== Human breast milk lipids three months after delivery compared with milk at delivery ==

Breast milk was sampled from the same mothers at delivery and again three months later, within a cohort study of maternal PFAS exposure and milk lipid composition. Lipids were extracted with a chloroform–methanol procedure and measured by reversed-phase liquid chromatography–QTOF mass spectrometry in negative ion mode. Over the first weeks of lactation, milk shifts from colostrum to mature milk, which is known to change the proportions of fat-globule core and membrane lipids.

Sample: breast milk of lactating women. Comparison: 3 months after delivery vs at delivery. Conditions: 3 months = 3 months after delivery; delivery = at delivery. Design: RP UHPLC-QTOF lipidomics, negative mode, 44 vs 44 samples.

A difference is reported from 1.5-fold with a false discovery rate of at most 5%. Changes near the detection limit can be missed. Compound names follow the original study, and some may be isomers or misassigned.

Of 216 compounds compared, 23 were higher and 55 lower in “3 months” than in “delivery”.

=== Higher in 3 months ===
compound	fold change	replicates agreeing	q
PE P-16:0_20:4	9.4-fold	42/44	3e-13
DG 36:4	4.7-fold	43/44	1e-10
TG 38:1	3.7-fold	40/44	1e-07
PE 16:0/20:4	2.8-fold	38/44	4e-07
LPC 20:5	2.7-fold	40/44	0.0008
DG 36:3	2.6-fold	40/44	9e-07
SM 36:0;O2	2.6-fold	43/44	1e-09
Cer 18:1;O2/20:0	2.3-fold	41/44	9e-08
LPC 18:2	2.3-fold	39/44	0.0005
TG 37:0	2.2-fold	38/44	0.001
PE O-16:1_20:3	2.2-fold	41/44	8e-07
LPC 20:4	2.1-fold	31/44	0.03
PE 18:1/18:2	1.9-fold	33/44	1e-05
SM 18:0;O2/14:0	1.9-fold	38/44	0.0002
PC O-34:3	1.7-fold	39/44	0.001
DG 18:1_18:1	1.6-fold	34/44	0.006
Cer 18:1;O2/14:0	1.6-fold	39/44	0.02
Cer 18:1;O2/22:0	1.6-fold	36/44	0.0002
SM 37:1;O2	1.6-fold	37/44	3e-05
SM 36:1;O2	1.6-fold	37/44	5e-06
PE P-18:0/18:2	1.6-fold	35/44	0.005
TG 15:1_18:1_18:1	1.6-fold	40/44	5e-06
PE 16:0/18:2	1.5-fold	31/44	0.008

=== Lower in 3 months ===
molecule	fold change	replicates agreeing	q
TG 60:7	9.4-fold	44/44	1e-18
PC O-32:0	5.6-fold	44/44	5e-20
HexCer 18:1;O2/24:0	5.3-fold	44/44	7e-11
PC O-16:0/18:1	5.1-fold	44/44	1e-18
CE 18:1	4.9-fold	43/44	6e-08
LacCer 18:1;O2/16:0	4.9-fold	42/44	6e-07
PC 30:0	3.8-fold	44/44	3e-15
PC 38:1	3.5-fold	44/44	3e-12
PI 18:0_20:4	3.5-fold	44/44	2e-16
PC P-18:0/18:1	3.1-fold	41/44	4e-11
HexCer 18:1;O2/22:0	3-fold	36/44	3e-05
PC P-18:0/22:6	2.5-fold	43/44	2e-10
SM 16:1;O2/18:1 or SM 18:2;O2/16:0	2.5-fold	43/44	2e-13
PE P-16:0/22:6	2.5-fold	41/44	6e-09
TG O-52:2 or TG P-52:1	2.4-fold	44/44	7e-14
PC O-34:2	2.4-fold	42/44	3e-10
PC 32:1	2.4-fold	39/44	1e-09
PC 40:4	2.4-fold	43/44	3e-08
PC 33:0	2.3-fold	39/44	4e-09
TG 18:0_18:1_20:4	2.3-fold	44/44	3e-13
PC O-36:3	2.3-fold	43/44	3e-10
TG 56:5	2.3-fold	44/44	6e-11
PC 36:1	2.1-fold	39/44	4e-09
PC O-38:4	2.1-fold	42/44	6e-08
PC 16:0/16:0	2.1-fold	40/44	1e-13
PC O-38:5	2.1-fold	41/44	7e-07
TG 58:6	2.1-fold	42/44	2e-08
SM 33:1;O2	2-fold	42/44	3e-10
PE P-16:0/20:4	2-fold	43/44	1e-09
PC 35:1	2-fold	38/44	1e-07
TG 48:4	2-fold	44/44	4e-10
PE 16:0/22:6	1.9-fold	33/44	0.001
TG 56:4	1.9-fold	41/44	4e-11
PE O-18:1_22:4	1.9-fold	35/44	6e-05
PC 37:3	1.9-fold	31/44	0.0008
TG 20:1_16:0_20:3	1.8-fold	42/44	4e-11
PG O-20:0_21:0	1.8-fold	38/44	8e-07
TG 18:1_18:1_22:6	1.8-fold	41/44	6e-07
PC 18:3_18:1	1.8-fold	38/44	0.0002
TG 58:9	1.7-fold	37/44	7e-05
PC 16:0/18:1	1.7-fold	37/44	4e-08
TG 58:8	1.7-fold	37/44	6e-07
PE O-38:5 or PE P-38:4	1.7-fold	37/44	1e-05
PC 33:1	1.7-fold	36/44	6e-06
SM 18:1;O2/16:0	1.7-fold	40/44	3e-08
TG 56:6	1.7-fold	42/44	1e-07
PI 22:4_22:0	1.6-fold	38/44	9e-07
PE O-16:0/18:1	1.6-fold	36/44	7e-05
TG 56:3	1.6-fold	41/44	1e-09
PC 20:3_22:5	1.6-fold	40/44	3e-06
PC 38:6	1.6-fold	35/44	0.006
PC 36:4	1.6-fold	37/44	2e-06
TG 18:0_20:3_18:0	1.5-fold	40/44	4e-09
PC O-32:1	1.5-fold	38/44	0.001
TG 16:0_18:1_22:5 or TG 18:1_18:1_20:4	1.5-fold	38/44	6e-05

Many membrane-type polar lipids are lower at three months, including ether-linked phosphatidylcholines and hexosyl- and lactosylceramides, which fits the known relative decline in fat globule membrane material as milk matures; cholesteryl oleate is also lower. Three diacylglycerols and several lysophosphatidylcholines are higher, which may partly reflect lipolysis of milk fat after collection rather than secretion. The comparison is within the same women, so differences between individuals do not drive it.